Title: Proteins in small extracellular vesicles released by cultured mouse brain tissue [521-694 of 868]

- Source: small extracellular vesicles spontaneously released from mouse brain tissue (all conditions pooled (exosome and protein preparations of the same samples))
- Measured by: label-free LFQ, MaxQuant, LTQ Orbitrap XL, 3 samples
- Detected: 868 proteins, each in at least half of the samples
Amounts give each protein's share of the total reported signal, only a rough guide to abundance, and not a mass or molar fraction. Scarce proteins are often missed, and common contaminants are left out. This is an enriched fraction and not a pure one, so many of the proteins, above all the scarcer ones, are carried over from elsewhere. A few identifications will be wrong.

Rank	Gene	Protein	Share (ppm)	Found in
521	Clu	Clusterin	180	3/3
522	Wdr82	WD repeat-containing protein 82	170	3/3
523	Rap1gap	Rap1 GTPase-activating protein 1	170	3/3
524	Gdi2	Rab GDP dissociation inhibitor beta	170	3/3
525	Mapk10	Mitogen-activated protein kinase 10	170	3/3
526	Anxa7	Annexin A7	170	3/3
527	Septin11	Septin-11	170	3/3
528	Setd3	Actin-histidine N-methyltransferase	170	3/3
529	Uso1	General vesicular transport factor p115	170	3/3
530	Uba2	SUMO-activating enzyme subunit 2	170	3/3
531	Tbc1d24	TBC1 domain family member 24	170	3/3
532	Kifbp	KIF-binding protein	170	3/3
533	Snrpa	U1 small nuclear ribonucleoprotein A	170	3/3
534	Get3	ATPase GET3	160	3/3
535	Sv2a	Synaptic vesicle glycoprotein 2A	160	2/3
536	Rab18	Ras-related protein Rab-18	160	3/3
537	Nans	N-acetylneuraminate-9-phosphate synthase	160	3/3
538	Atp6v1c1	V-type proton ATPase subunit C 1	160	3/3
539	Septin3	Neuronal-specific septin-3	160	3/3
540	Abr	Active breakpoint cluster region-related protein	160	3/3
541	Atp6v1g2	V-type proton ATPase subunit G 2	160	3/3
542	Eif3h	Eukaryotic translation initiation factor 3 subunit H	160	3/3
543	Ube4b	Ubiquitin conjugation factor E4 B	160	3/3
544	Naxd	ATP-dependent (S)-NAD(P)H-hydrate dehydratase	160	3/3
545	Pde1a	Dual specificity calcium/calmodulin-dependent 3',5'-cyclic nucleotide phosphodiesterase 1A	160	3/3
546	Ahcy	Adenosylhomocysteinase	160	2/3
547	Ntrk2	BDNF/NT-3 growth factors receptor	160	3/3
548	Ank3	Ankyrin-3	160	3/3
549	Rab5b	Ras-related protein Rab-5B	150	3/3
550	Ppp6c	Serine/threonine-protein phosphatase 6 catalytic subunit	150	3/3
551	Rps19	Small ribosomal subunit protein eS19	150	3/3
552	Psmb2	Proteasome subunit beta type-2	150	2/3
553	Csde1	Cold shock domain-containing protein E1	150	3/3
554	Mthfd1	C-1-tetrahydrofolate synthase, cytoplasmic	150	3/3
555	Ak1	Adenylate kinase isoenzyme 1	150	3/3
556	Arpc3	Actin-related protein 2/3 complex subunit 3	150	3/3
557	Srsf7	Serine/arginine-rich splicing factor 7	150	2/3
558	Rap1a	Ras-related protein Rap-1A	150	3/3
559	Ube3a	Ubiquitin-protein ligase E3A	150	3/3
560	Adh5	Alcohol dehydrogenase class-3	150	3/3
561	Septin6	Septin-6	150	3/3
562	Hnrnpm	Heterogeneous nuclear ribonucleoprotein M	150	3/3
563	Rab4b	Ras-related protein Rab-4B	150	3/3
564	Tars1	Threonine--tRNA ligase 1, cytoplasmic	150	3/3
565	Atp2b1/Atp2b4	Plasma membrane calcium-transporting ATPase 1	150	3/3
566	Atp1b2	Sodium/potassium-transporting ATPase subunit beta-2	150	2/3
567	Dlgap2	Disks large-associated protein 2	150	3/3
568	Ddah1	N(G),N(G)-dimethylarginine dimethylaminohydrolase 1	150	3/3
569	Yars1	Tyrosine--tRNA ligase, cytoplasmic	150	3/3
570	Amph	Amphiphysin	150	3/3
571	Camkk2	Calcium/calmodulin-dependent protein kinase kinase 2	150	3/3
572	Eif2s3x	Eukaryotic translation initiation factor 2 subunit 3, X-linked	140	3/3
573	Hnrnpa0	Heterogeneous nuclear ribonucleoprotein A0	140	2/3
574	Ppp1cc	Serine/threonine-protein phosphatase PP1-gamma catalytic subunit	140	2/3
575	Cryab	Alpha-crystallin B chain	140	3/3
576	Wdr1	WD repeat-containing protein 1	140	3/3
577	Psmc4	26S proteasome regulatory subunit 6B	140	3/3
578	Usp14	Ubiquitin carboxyl-terminal hydrolase 14	140	3/3
579	Galk1	Galactokinase	140	3/3
580	Tomm34	Mitochondrial import receptor subunit TOM34	140	3/3
581	Rab10	Ras-related protein Rab-10	140	3/3
582	Gnai2	Guanine nucleotide-binding protein G(i) subunit alpha-2	140	3/3
583	Atxn10	Ataxin-10	140	3/3
584	Ube2v1/Ube2v2	Ubiquitin-conjugating enzyme E2 variant 1	140	3/3
585	Ppp2r5b	Serine/threonine-protein phosphatase 2A 56 kDa regulatory subunit beta isoform	140	3/3
586	Slc6a11	Sodium- and chloride-dependent GABA transporter 3	140	2/3
587	Gdi1	Rab GDP dissociation inhibitor alpha	140	3/3
588	Fam169a	Soluble lamin-associated protein of 75 kDa	140	3/3
589	Gmpr	GMP reductase 1	140	3/3
590	Atg3	Ubiquitin-like-conjugating enzyme ATG3	140	3/3
591	Ywhag	14-3-3 protein gamma	130	2/3
592	Eif3m	Eukaryotic translation initiation factor 3 subunit M	130	3/3
593	Ywhah	14-3-3 protein eta	130	3/3
594	Snap91	Clathrin coat assembly protein AP180	130	3/3
595	Akr7a2	Aflatoxin B1 aldehyde reductase member 2	130	3/3
596	Ank2	Ankyrin-2	130	3/3
597	Dnm3	Dynamin-3	130	3/3
598	Urod	Uroporphyrinogen decarboxylase	130	2/3
599	Dctn4	Dynactin subunit 4	130	3/3
600	Dhx9	ATP-dependent RNA helicase A	120	3/3
601	Itpka	Inositol-trisphosphate 3-kinase A	120	3/3
602	U2af2	Splicing factor U2AF 65 kDa subunit	120	3/3
603	Ncbp1	Nuclear cap-binding protein subunit 1	120	3/3
604	Txnl1	Thioredoxin-like protein 1	120	3/3
605	Rab3c	Ras-related protein Rab-3C	120	3/3
606	Rock2	Rho-associated protein kinase 2	120	3/3
607	Ctsd	Cathepsin D	120	3/3
608	Cope	Coatomer subunit epsilon	120	3/3
609	Dnaja1	DnaJ homolog subfamily A member 1	120	3/3
610	Add1	Alpha-adducin	120	3/3
611	Pin1	Peptidyl-prolyl cis-trans isomerase NIMA-interacting 1	120	2/3
612	Vps26b	Vacuolar protein sorting-associated protein 26B	120	3/3
613	Prep	Prolyl endopeptidase	120	3/3
614	Arcn1	Coatomer subunit delta	120	3/3
615	Camk4	Calcium/calmodulin-dependent protein kinase type IV	120	3/3
616	Srsf5	Serine/arginine-rich splicing factor 5	120	3/3
617	Apex1	DNA repair nuclease/redox regulator APEX1	110	3/3
618	Ppp2r5d	Serine/threonine-protein phosphatase 2A 56 kDa regulatory subunit	110	3/3
619	Actr10	Actin-related protein 10	110	3/3
620	C1qb	Complement C1q subcomponent subunit B	110	3/3
621	Prkar2a	cAMP-dependent protein kinase type II-alpha regulatory subunit	110	3/3
622	Akr1a1	Aldo-keto reductase family 1 member A1	110	3/3
623	Usp10	Ubiquitin carboxyl-terminal hydrolase 10	110	3/3
624	Sf3b2	Splicing factor 3B subunit 2	110	3/3
625	Lgalsl	Galectin-related protein	110	2/3
626	Tomm70	Mitochondrial import receptor subunit TOM70	110	3/3
627	Rtn4	Reticulon-4	110	3/3
628	Cbx3	Chromobox protein homolog 3	110	3/3
629	Strn3	Striatin-3	110	3/3
630	Map6	Microtubule-associated protein 6	110	3/3
631	Napg	Gamma-soluble NSF attachment protein	110	3/3
632	Srp68	Signal recognition particle subunit SRP68	110	3/3
633	Srm	Spermidine synthase	110	3/3
634	Atl1	Atlastin-1	100	3/3
635	Galk2	N-acetylgalactosamine kinase	100	3/3
636	Aco2	Aconitate hydratase, mitochondrial	100	3/3
637	Abce1	ATP-binding cassette sub-family E member 1	100	3/3
638	Snx6	Sorting nexin-6	100	3/3
639	Ahcyl2	Putative adenosylhomocysteinase 3	100	2/3
640	Slc44a1	Choline transporter-like protein 1	100	3/3
641	Rala/Ralb	Ras-related protein Ral-A	100	3/3
642	Eif4g3	Eukaryotic translation initiation factor 4 gamma 3	100	3/3
643	Anxa6	Annexin A6	99	3/3
644	Fkbp4	Peptidyl-prolyl cis-trans isomerase FKBP4	99	3/3
645	Usp7	Ubiquitin carboxyl-terminal hydrolase 7	98	3/3
646	Gas7	Growth arrest-specific protein 7	98	3/3
647	Scamp5	Secretory carrier-associated membrane protein 5	97	3/3
648	Ruvbl2	RuvB-like 2	96	3/3
649	Eif5a/Eif5a2	Eukaryotic translation initiation factor 5A-1	96	3/3
650	Vapa	Vesicle-associated membrane protein-associated protein A	95	2/3
651	Dnaja2	DnaJ homolog subfamily A member 2	95	2/3
652	Skic8	Superkiller complex protein 8	95	3/3
653	Prkce	Protein kinase C epsilon type	95	3/3
654	Prmt5	Protein arginine N-methyltransferase 5	94	3/3
655	Ap1b1	AP-1 complex subunit beta-1	94	3/3
656	Kif1a	Kinesin-like protein KIF1A	93	3/3
657	Hnrnpab	Heterogeneous nuclear ribonucleoprotein A/B	93	3/3
658	Glud1	Glutamate dehydrogenase 1, mitochondrial	93	2/3
659	Trim3	Tripartite motif-containing protein 3	93	2/3
660	C1qc	Complement C1q subcomponent subunit C	93	3/3
661	Apoa1	Apolipoprotein A-I	92	3/3
662	Arhgap32	Rho GTPase-activating protein 32	91	3/3
663	Strn4	Striatin-4	91	3/3
664	Csrp1	Cysteine and glycine-rich protein 1	90	3/3
665	Sar1a	small monomeric GTPase	90	3/3
666	Arpc5l	Actin-related protein 2/3 complex subunit 5-like protein	89	2/3
667	RTRAF	RNA transcription, translation and transport factor protein	89	2/3
668	Zzef1	Zinc finger ZZ-type and EF-hand domain-containing protein 1	89	3/3
669	Rars1	Arginine--tRNA ligase, cytoplasmic	88	3/3
670	Snap47	Synaptosomal-associated protein 47	87	3/3
671	Mink1	Misshapen-like kinase 1	86	3/3
672	Kbtbd11	Kelch repeat and BTB domain-containing protein 11	86	3/3
673	Arl1	ADP-ribosylation factor-like protein 1	86	2/3
674	Abat	4-aminobutyrate aminotransferase, mitochondrial	86	3/3
675	Tpp2	Tripeptidyl-peptidase 2	85	3/3
676	Rab3gap2	Rab3 GTPase-activating protein non-catalytic subunit	85	3/3
677	Rab21	Ras-related protein Rab-21	85	3/3
678	Dhx15	ATP-dependent RNA helicase DHX15	84	2/3
679	Pde10a	cAMP and cAMP-inhibited cGMP 3',5'-cyclic phosphodiesterase 10A	84	3/3
680	Xpnpep1	Xaa-Pro aminopeptidase 1	84	3/3
681	Atxn2	Ataxin-2	84	2/3
682	Dnajc6	Auxilin	83	2/3
683	Slc12a5/Slc12a6	Solute carrier family 12 member 5	83	3/3
684	Pafah1b1	Platelet-activating factor acetylhydrolase IB subunit beta	83	3/3
685	Eif4a3	Eukaryotic initiation factor 4A-III	81	3/3
686	Sub1	Activated RNA polymerase II transcriptional coactivator p15	81	3/3
687	Akr1e2	1,5-anhydro-D-fructose reductase	80	3/3
688	Pdhb	Pyruvate dehydrogenase E1 component subunit beta, mitochondrial	80	2/3
689	Mtap	S-methyl-5'-thioadenosine phosphorylase	79	3/3
690	Npepps	Puromycin-sensitive aminopeptidase	79	3/3
691	Mcts1/Mcts2	Malignant T-cell-amplified sequence 1	79	3/3
692	Lrp1	Prolow-density lipoprotein receptor-related protein 1	78	3/3
693	Xpot	Exportin-T	78	3/3
694	C1qa	Complement C1q subcomponent subunit A	78	2/3